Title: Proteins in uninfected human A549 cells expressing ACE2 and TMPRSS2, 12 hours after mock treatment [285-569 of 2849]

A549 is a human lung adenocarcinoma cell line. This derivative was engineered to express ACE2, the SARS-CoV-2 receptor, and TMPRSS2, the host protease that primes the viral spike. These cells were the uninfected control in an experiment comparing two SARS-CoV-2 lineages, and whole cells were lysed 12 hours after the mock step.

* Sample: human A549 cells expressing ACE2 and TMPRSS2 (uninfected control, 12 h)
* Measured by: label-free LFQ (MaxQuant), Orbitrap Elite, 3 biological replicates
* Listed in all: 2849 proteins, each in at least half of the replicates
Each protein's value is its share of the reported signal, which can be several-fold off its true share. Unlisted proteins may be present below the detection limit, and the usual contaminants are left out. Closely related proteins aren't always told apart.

285. CALR (Calreticulin) [0.059%]
286. BLVRB (Flavin reductase (NADPH)) [0.059%]
287. CAP1 (Adenylyl cyclase-associated protein 1) [0.058%]
288. PDLIM1 (PDZ and LIM domain protein 1) [0.057%]
289. YWHAQ (14-3-3 protein theta) [0.057%]
290. PSAT1 (Phosphoserine aminotransferase) [0.057%]
291. CAV1 (Caveolin-1) [0.057%]
292. HADHA (Trifunctional enzyme subunit alpha, mitochondrial) [0.057%]
293. RPL23A (Large ribosomal subunit protein uL23) [0.057%]
294. SQOR (Sulfide:quinone oxidoreductase, mitochondrial) [0.057%]
295. UTP20 (Small subunit processome component 20 homolog) [0.056%]
296. PRDX5 (Peroxiredoxin-5, mitochondrial) [0.056%]
297. EHD2 (EH domain-containing protein 2) [0.055%]
298. TUBB3 (Tubulin beta-3 chain) [0.055%]
299. PSMD2 (26S proteasome non-ATPase regulatory subunit 2) [0.055%]
300. PSMD1 (26S proteasome non-ATPase regulatory subunit 1) [0.054%]
301. ETFA (Electron transfer flavoprotein subunit alpha, mitochondrial) [0.054%]
302. PDCD6IP (Programmed cell death 6-interacting protein) [0.054%]
303. RPL14 (Large ribosomal subunit protein eL14) [0.054%]
304. GMPS (GMP synthase [glutamine-hydrolyzing]) [0.054%]
305. MGST1 (Microsomal glutathione S-transferase 1) [0.054%]
306. TRAP1 (Heat shock protein 75 kDa, mitochondrial) [0.053%]
307. LASP1 (LIM and SH3 domain protein 1) [0.053%]
308. H1-4 (Histone H1.4) [0.053%]
309. DHX15 (ATP-dependent RNA helicase DHX15) [0.053%]
310. RPL5 (Large ribosomal subunit protein uL18) [0.053%]
311. PRMT1 (Protein arginine N-methyltransferase 1) [0.052%]
312. ECE1 (Endothelin-converting enzyme 1) [0.052%, detected in 2 of 3]
313. ATP1A1 (Sodium/potassium-transporting ATPase subunit alpha-1) [0.052%]
314. NAMPT (Nicotinamide phosphoribosyltransferase) [0.052%]
315. HNRNPD (Heterogeneous nuclear ribonucleoprotein D0) [0.052%]
316. PTGES3 (Prostaglandin E synthase 3) [0.052%]
317. ASPH (Aspartyl/asparaginyl beta-hydroxylase) [0.052%]
318. H2AZ2/H2AZ1 (Histone H2A.V) [0.051%]
319. EFTUD2 (116 kDa U5 small nuclear ribonucleoprotein component) [0.051%]
320. PAICS (Bifunctional phosphoribosylaminoimidazole carboxylase/phosphoribosylaminoimidazole succinocarboxamide synthetase) [0.051%]
321. NARS1 (Asparagine--tRNA ligase, cytoplasmic) [0.051%]
322. MAP4 (Microtubule-associated protein) [0.05%]
323. EPHX1 (Epoxide hydrolase 1) [0.05%]
324. UQCRC1 (Cytochrome b-c1 complex subunit 1, mitochondrial) [0.05%]
325. RUVBL1 (RuvB-like 1) [0.05%]
326. RPL30 (Large ribosomal subunit protein eL30) [0.05%]
327. HINT1 (Adenosine 5'-monophosphoramidase HINT1) [0.05%]
328. TARS1 (Threonine--tRNA ligase 1, cytoplasmic) [0.05%]
329. DNAJA1 (DnaJ homolog subfamily A member 1) [0.049%]
330. PSMA6 (Proteasome subunit alpha type-6) [0.049%]
331. KARS1 (Lysine--tRNA ligase) [0.049%]
332. HNRNPAB (Heterogeneous nuclear ribonucleoprotein A/B) [0.048%]
333. ALYREF (THO complex subunit 4) [0.048%]
334. PARP1 (Poly [ADP-ribose] polymerase 1) [0.048%]
335. HMGCS1 (Hydroxymethylglutaryl-CoA synthase, cytoplasmic) [0.048%]
336. VPS35 (Vacuolar protein sorting-associated protein 35) [0.048%]
337. ETF1 (Eukaryotic peptide chain release factor subunit 1) [0.048%]
338. IPO5 (Importin-5) [0.047%]
339. MAT2A (S-adenosylmethionine synthase isoform type-2) [0.047%]
340. U2AF2 (Splicing factor U2AF 65 kDa subunit) [0.047%]
341. GOT1 (Aspartate aminotransferase, cytoplasmic) [0.047%]
342. PSMC3 (26S proteasome regulatory subunit 6A) [0.047%]
343. AHSA1 (Activator of 90 kDa heat shock protein ATPase homolog 1) [0.047%]
344. DSTN (Destrin) [0.046%]
345. YWHAE (14-3-3 protein epsilon) [0.046%]
346. EIF3M (Eukaryotic translation initiation factor 3 subunit M) [0.046%]
347. PSMC2 (26S proteasome regulatory subunit 7) [0.046%]
348. DARS1 (Aspartate--tRNA ligase, cytoplasmic) [0.046%]
349. KPNA2 (Importin subunit alpha-1) [0.046%]
350. IDH1 (Isocitrate dehydrogenase [NADP] cytoplasmic) [0.046%]
351. EIF3L (Eukaryotic translation initiation factor 3 subunit L) [0.046%]
352. STRAP (Serine-threonine kinase receptor-associated protein) [0.046%]
353. AP2B1 (AP-2 complex subunit beta) [0.046%]
354. PSME1 (Proteasome activator complex subunit 1) [0.045%]
355. PSMC6 (26S proteasome regulatory subunit 10B) [0.045%]
356. PLIN3 (Perilipin-3) [0.045%]
357. PSMC5 (26S proteasome regulatory subunit 8) [0.045%]
358. PSMD13 (26S proteasome non-ATPase regulatory subunit 13) [0.045%]
359. MCM7 (DNA replication licensing factor MCM7) [0.045%]
360. EIF6 (Eukaryotic translation initiation factor 6) [0.045%]
361. EIF1/EIF1B (Eukaryotic translation initiation factor 1) [0.045%]
362. SERBP1 (SERPINE1 mRNA-binding protein 1) [0.045%]
363. ACADVL (Very long-chain specific acyl-CoA dehydrogenase, mitochondrial) [0.045%]
364. RPS5 (Small ribosomal subunit protein uS7) [0.045%]
365. ANP32A (Acidic leucine-rich nuclear phosphoprotein 32 family member A) [0.045%]
366. EIF4A3 (Eukaryotic initiation factor 4A-III) [0.044%]
367. RPL13 (Large ribosomal subunit protein eL13) [0.044%]
368. HDGF (Hepatoma-derived growth factor) [0.044%]
369. TPT1 (Translationally-controlled tumor protein) [0.044%]
370. GART (Trifunctional purine biosynthetic protein adenosine-3) [0.044%]
371. RAB11B/RAB11A (Ras-related protein Rab-11B) [0.044%]
372. SUB1 (Activated RNA polymerase II transcriptional coactivator p15) [0.044%]
373. TPM4 (Tropomyosin alpha-4 chain) [0.044%]
374. VDAC3 (Non-selective voltage-gated ion channel VDAC3) [0.044%]
375. SERPINH1 (Serpin H1) [0.044%]
376. EIF2S1 (Eukaryotic translation initiation factor 2 subunit 1) [0.044%]
377. COPB1 (Coatomer subunit beta) [0.043%]
378. LARS1 (Leucine--tRNA ligase, cytoplasmic) [0.043%]
379. KTN1 (Kinectin) [0.043%]
380. RPL21 (Large ribosomal subunit protein eL21) [0.043%]
381. RPL27A (Large ribosomal subunit protein uL15) [0.043%]
382. CDK1 (Cyclin-dependent kinase 1) [0.043%]
383. FUBP1 (Far upstream element-binding protein 1) [0.043%]
384. MCM5 (DNA replication licensing factor MCM5) [0.042%]
385. EFHD2 (EF-hand domain-containing protein D2) [0.042%]
386. DDX1 (ATP-dependent RNA helicase DDX1) [0.042%]
387. RPL18 (Large ribosomal subunit protein eL18) [0.042%]
388. MISP (Mitotic interactor and substrate of PLK1) [0.042%]
389. SNRPD3 (Small nuclear ribonucleoprotein Sm D3) [0.042%]
390. PON2 (Serum paraoxonase/arylesterase 2) [0.042%]
391. MACROH2A1 (Core histone macro-H2A.1) [0.042%]
392. USP5 (Ubiquitin carboxyl-terminal hydrolase 5) [0.042%]
393. HNRNPF (Heterogeneous nuclear ribonucleoprotein F) [0.041%]
394. NUDT4B/NUDT4 (Diphosphoinositol polyphosphate phosphohydrolase NUDT4B) [0.041%, detected in 2 of 3]
395. MYO1C (Unconventional myosin-Ic) [0.041%]
396. APEX1 (DNA repair nuclease/redox regulator APEX1) [0.041%]
397. SQSTM1 (Sequestosome-1) [0.041%]
398. HNRNPDL (Heterogeneous nuclear ribonucleoprotein D-like) [0.04%]
399. CAPN1 (Calpain-1 catalytic subunit) [0.04%]
400. EEF1A2 (Elongation factor 1-alpha 2) [0.04%]
401. RBBP7 (Histone-binding protein RBBP7) [0.04%]
402. GCLC (Glutamate--cysteine ligase catalytic subunit) [0.04%]
403. RAB5C (Ras-related protein Rab-5C) [0.04%]
404. MARS1 (Methionine--tRNA ligase, cytoplasmic) [0.04%]
405. RAB6A/RAB6B (Ras-related protein Rab-6A) [0.04%]
406. KHSRP (Far upstream element-binding protein 2) [0.04%]
407. ATP6V1A (V-type proton ATPase catalytic subunit A) [0.04%]
408. ANP32B (Acidic leucine-rich nuclear phosphoprotein 32 family member B) [0.04%]
409. RPL24 (Large ribosomal subunit protein eL24) [0.039%]
410. FUS (RNA-binding protein FUS) [0.039%]
411. AGR2 (Anterior gradient protein 2 homolog) [0.039%]
412. CD44 (CD44 antigen) [0.039%]
413. EIF3C/EIF3CL (Eukaryotic translation initiation factor 3 subunit C) [0.039%]
414. FKBP1A (Peptidyl-prolyl cis-trans isomerase FKBP1A) [0.039%]
415. CSNK2A1/CSNK2A3 (Casein kinase II subunit alpha) [0.039%]
416. TMPO (Lamina-associated polypeptide 2, isoform alpha) [0.039%]
417. ADSS2 (Adenylosuccinate synthetase isozyme 2) [0.039%]
418. TUBA4A (Tubulin alpha-4A chain) [0.039%]
419. PRKCSH (Glucosidase 2 subunit beta) [0.039%]
420. RNH1 (Ribonuclease inhibitor) [0.039%]
421. QARS1 (Glutamine--tRNA ligase) [0.038%]
422. APMAP (Adipocyte plasma membrane-associated protein) [0.038%]
423. DDX17 (Probable ATP-dependent RNA helicase DDX17) [0.038%]
424. TBCA (Tubulin-specific chaperone A) [0.038%]
425. CAST (Calpastatin) [0.038%]
426. ETFB (Electron transfer flavoprotein subunit beta) [0.038%]
427. FEN1 (Flap endonuclease 1) [0.038%]
428. EGFR (Epidermal growth factor receptor) [0.037%]
429. HNRNPR (Heterogeneous nuclear ribonucleoprotein R) [0.037%]
430. RUVBL2 (RuvB-like 2) [0.037%]
431. PSMA5 (Proteasome subunit alpha type-5) [0.037%]
432. YWHAB (14-3-3 protein beta/alpha) [0.037%]
433. RTCB (RNA-splicing ligase RtcB homolog) [0.037%]
434. LGALS3 (Galectin-3) [0.036%]
435. VAT1 (Synaptic vesicle membrane protein VAT-1 homolog) [0.036%]
436. PSMC4 (26S proteasome regulatory subunit 6B) [0.036%]
437. PSME3 (Proteasome activator complex subunit 3) [0.036%]
438. ACTR3 (Actin-related protein 3) [0.036%]
439. PFAS (Phosphoribosylformylglycinamidine synthase) [0.036%]
440. EIF3F (Eukaryotic translation initiation factor 3 subunit F) [0.036%]
441. SNRPD1 (Small nuclear ribonucleoprotein Sm D1) [0.036%]
442. VARS1 (Valine--tRNA ligase) [0.036%]
443. RNPEP (Aminopeptidase B) [0.036%]
444. HPRT1 (Hypoxanthine-guanine phosphoribosyltransferase) [0.036%]
445. TXNDC5 (Thioredoxin domain-containing protein 5) [0.035%]
446. TNPO1 (Transportin-1) [0.035%]
447. ACE2 (Angiotensin-converting enzyme 2) [0.035%]
448. SF3B1 (Splicing factor 3B subunit 1) [0.035%]
449. ATP5PO (ATP synthase peripheral stalk subunit OSCP, mitochondrial) [0.035%]
450. CAPZB (F-actin-capping protein subunit beta) [0.035%]
451. CAPZA1 (F-actin-capping protein subunit alpha-1) [0.035%]
452. JUP (Junction plakoglobin) [0.035%]
453. RAB7A (Ras-related protein Rab-7a) [0.035%]
454. FBL (rRNA 2'-O-methyltransferase fibrillarin) [0.035%]
455. MYBBP1A (Myb-binding protein 1A) [0.035%]
456. CALU (Calumenin) [0.035%]
457. DDB1 (DNA damage-binding protein 1) [0.035%]
458. OTUB1 (Ubiquitin thioesterase OTUB1) [0.035%]
459. FKBP3 (Peptidyl-prolyl cis-trans isomerase FKBP3) [0.035%]
460. SEPTIN2 (Septin-2) [0.035%]
461. BUB3 (Mitotic checkpoint protein BUB3) [0.034%]
462. GLUD1/GLUD2 (Glutamate dehydrogenase 1, mitochondrial) [0.034%]
463. RPL10 (Large ribosomal subunit protein uL16) [0.034%]
464. SSRP1 (FACT complex subunit SSRP1) [0.034%]
465. SFN (14-3-3 protein sigma) [0.034%]
466. RPL13A/RPL13AP3 (Large ribosomal subunit protein uL13) [0.034%]
467. KIF5B (Kinesin-1 heavy chain) [0.034%]
468. HSD17B10 (3-hydroxyacyl-CoA dehydrogenase type-2) [0.034%]
469. EIF3E (Eukaryotic translation initiation factor 3 subunit E) [0.033%]
470. PSMB2 (Proteasome subunit beta type-2) [0.033%]
471. PSMD7 (26S proteasome non-ATPase regulatory subunit 7) [0.033%]
472. DSP (Desmoplakin) [0.033%]
473. SRSF7 (Serine/arginine-rich splicing factor 7) [0.033%]
474. TRIM16/TRIM16L (Tripartite motif-containing protein 16) [0.033%]
475. LMNB1 (Lamin-B1) [0.033%]
476. GTPBP4 (GTP-binding protein 4) [0.033%]
477. ESYT1 (Extended synaptotagmin-1) [0.033%]
478. RAD23B (UV excision repair protein RAD23 homolog B) [0.033%]
479. SF3B3 (Splicing factor 3B subunit 3) [0.033%]
480. RAB1B/RAB1C (Ras-related protein Rab-1B) [0.033%]
481. MT-CO2 (Cytochrome c oxidase subunit 2) [0.033%]
482. GSTO1 (Glutathione S-transferase omega-1) [0.033%]
483. ANXA11 (Annexin A11) [0.033%]
484. CHORDC1 (Cysteine and histidine-rich domain-containing protein 1) [0.032%]
485. RPS28 (Small ribosomal subunit protein eS28) [0.032%]
486. SRSF1 (Serine/arginine-rich splicing factor 1) [0.032%]
487. RPS27L/RPS27 (Ribosomal protein eS27-like) [0.032%]
488. CTPS1 (CTP synthase 1) [0.032%]
489. RCN1 (Reticulocalbin-1) [0.032%]
490. MAPRE1 (Microtubule-associated protein RP/EB family member 1) [0.032%]
491. CKAP4 (Cytoskeleton-associated protein 4) [0.032%]
492. SUPT16H (FACT complex subunit SPT16) [0.032%]
493. STAT1 (Signal transducer and activator of transcription 1-alpha/beta) [0.032%]
494. BTF3 (Transcription factor BTF3) [0.032%]
495. UBQLN1 (Ubiquilin-1) [0.032%]
496. EIF4G2 (Eukaryotic translation initiation factor 4 gamma 2) [0.031%]
497. RBMX/RBMXL1 (RNA-binding motif protein, X chromosome) [0.031%]
498. IGF2BP1 (Insulin-like growth factor 2 mRNA-binding protein 1) [0.031%]
499. FH (Fumarate hydratase, mitochondrial) [0.031%]
500. MYL6 (Myosin light polypeptide 6) [0.031%]
501. CBX3 (Chromobox protein homolog 3) [0.031%]
502. CKAP5 (Cytoskeleton-associated protein 5) [0.031%]
503. FDPS (Farnesyl pyrophosphate synthase) [0.031%]
504. MCM2 (DNA replication licensing factor MCM2) [0.031%]
505. PSMB3 (Proteasome subunit beta type-3) [0.03%]
506. DDOST (Dolichyl-diphosphooligosaccharide--protein glycosyltransferase 48 kDa subunit) [0.03%]
507. ACTR2 (Actin-related protein 2) [0.03%]
508. TOP2A (DNA topoisomerase 2-alpha) [0.03%]
509. RRM1 (Ribonucleoside-diphosphate reductase large subunit) [0.03%]
510. PUF60 (Poly(U)-binding-splicing factor PUF60) [0.03%]
511. RRBP1 (Ribosome-binding protein 1) [0.03%]
512. RAB2A (Ras-related protein Rab-2A) [0.03%]
513. UGP2 (UTP--glucose-1-phosphate uridylyltransferase) [0.03%]
514. PSMC1 (26S proteasome regulatory subunit 4) [0.03%]
515. ABCF2 (ATP-binding cassette sub-family F member 2) [0.03%]
516. PPP1CA (Serine/threonine-protein phosphatase PP1-alpha catalytic subunit) [0.03%]
517. ACSL3 (Fatty acid CoA ligase Acsl3) [0.03%]
518. CYRIB (CYFIP-related Rac1 interactor B) [0.03%]
519. UBE2N/UBE2NL (Ubiquitin-conjugating enzyme E2 N) [0.029%]
520. UBA2 (SUMO-activating enzyme subunit 2) [0.029%]
521. EIF3H (Eukaryotic translation initiation factor 3 subunit H) [0.029%]
522. MCM4 (DNA replication licensing factor MCM4) [0.029%]
523. OGDH (2-oxoglutarate dehydrogenase complex component E1) [0.029%]
524. OLA1 (Obg-like ATPase 1) [0.029%]
525. PSMB1 (Proteasome subunit beta type-1) [0.029%]
526. PSMD12 (26S proteasome non-ATPase regulatory subunit 12) [0.029%]
527. APRT (Adenine phosphoribosyltransferase) [0.029%]
528. IARS2 (Isoleucine--tRNA ligase, mitochondrial) [0.029%]
529. GSTK1 (Glutathione S-transferase kappa 1) [0.029%]
530. ITGA3 (Integrin alpha-3) [0.029%]
531. ST13/ST13P4/ST13P5 (Hsc70-interacting protein) [0.029%]
532. PTGR1 (Prostaglandin reductase 1) [0.029%]
533. AIMP1 (Aminoacyl tRNA synthase complex-interacting multifunctional protein 1) [0.028%]
534. ALDH18A1 (Delta-1-pyrroline-5-carboxylate synthase) [0.028%]
535. SLC2A1 (Solute carrier family 2, facilitated glucose transporter member 1) [0.028%]
536. MCM3 (DNA replication licensing factor MCM3) [0.028%]
537. HSD17B4 (Peroxisomal multifunctional enzyme type 2) [0.028%]
538. XRN2 (5'-3' exoribonuclease 2) [0.028%]
539. ELAVL1 (ELAV-like protein 1) [0.028%]
540. CCAR2 (Cell cycle and apoptosis regulator protein 2) [0.028%]
541. DDT/DDTL (D-dopachrome decarboxylase) [0.028%]
542. RECQL (ATP-dependent DNA helicase Q1) [0.028%]
543. NUMA1 (Nuclear mitotic apparatus protein 1) [0.028%]
544. CYCS (Cytochrome c) [0.028%]
545. ECH1 (Delta(3,5)-Delta(2,4)-dienoyl-CoA isomerase, mitochondrial) [0.028%]
546. CYB5B (Cytochrome b5 type B) [0.028%]
547. SEPTIN9 (Septin-9) [0.028%]
548. HNRNPUL1 (Heterogeneous nuclear ribonucleoprotein U-like protein 1) [0.027%]
549. ACACA (Acetyl-CoA carboxylase 1) [0.027%]
550. PSMD6 (26S proteasome non-ATPase regulatory subunit 6) [0.027%]
551. TPD52L2 (Tumor protein D54) [0.027%]
552. IDH3B (Isocitrate dehydrogenase [NAD] subunit beta, mitochondrial) [0.027%]
553. MTCH2 (Mitochondrial carrier homolog 2) [0.027%]
554. PGM1 (Phosphoglucomutase-1) [0.027%]
555. TUBB6 (Tubulin beta-6 chain) [0.027%]
556. CSRP1 (Cysteine and glycine-rich protein 1) [0.027%]
557. PSMA2 (Proteasome subunit alpha type-2) [0.027%]
558. ATP5PB (ATP synthase peripheral stalk subunit b, mitochondrial) [0.026%]
559. CPNE3 (Copine-3) [0.026%]
560. AIFM1 (Apoptosis-inducing factor 1, mitochondrial) [0.026%]
561. CTNNA1 (Catenin alpha-1) [0.026%]
562. PRPF19 (Pre-mRNA-processing factor 19) [0.026%]
563. CLUH (Clustered mitochondria protein homolog) [0.026%]
564. ARPC4 (Actin-related protein 2/3 complex subunit 4) [0.026%]
565. SF3B2 (Splicing factor 3B subunit 2) [0.026%]
566. NOP2 (28S rRNA (cytosine(4447)-C(5))-methyltransferase) [0.026%]
567. COTL1 (Coactosin-like protein) [0.026%]
568. NOP56 (Nucleolar protein 56) [0.026%]
569. COPG1 (Coatomer subunit gamma-1) [0.026%]